# Arginyl-tRNA synthetase (APZ42_020218), Daphnia magna [A0A0P5D5G9]

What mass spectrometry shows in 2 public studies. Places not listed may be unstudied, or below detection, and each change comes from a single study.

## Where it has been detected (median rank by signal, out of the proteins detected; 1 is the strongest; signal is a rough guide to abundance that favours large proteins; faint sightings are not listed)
• whole organism	#870 of 2300 (1 study)
• gut	#1300 of 5000 (1 study)
• whole body	#1300 of 4400 (1 study)